Title: Sphingomyelin species in human MCF-7 breast cancer cells after combined giredestrant and palbociclib versus vehicle

MCF-7 breast cancer cells were treated for a week with giredestrant, a selective estrogen receptor degrader, together with the CDK4/6 inhibitor palbociclib, or with DMSO vehicle. This pairing of endocrine therapy with CDK4/6 inhibition mirrors standard treatment for estrogen receptor-positive breast cancer. Sphingomyelins were measured by targeted shotgun lipidomics.

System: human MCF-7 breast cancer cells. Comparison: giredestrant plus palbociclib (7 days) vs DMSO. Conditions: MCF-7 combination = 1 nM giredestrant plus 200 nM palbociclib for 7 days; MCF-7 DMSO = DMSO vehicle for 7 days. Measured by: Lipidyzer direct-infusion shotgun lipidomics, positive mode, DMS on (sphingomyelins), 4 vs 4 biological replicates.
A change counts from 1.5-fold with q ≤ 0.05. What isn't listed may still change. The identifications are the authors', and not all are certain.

Of 12 compounds compared, 2 were higher and none lower in “MCF-7 combination” than in “MCF-7 DMSO”.

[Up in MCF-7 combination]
SM 18:1;O2/26:0: 2.7×; SM 18:1;O2/24:0: 1.9×.

The 26:0 and 24:0 sphingomyelins rise. Both carry saturated very-long acyl chains.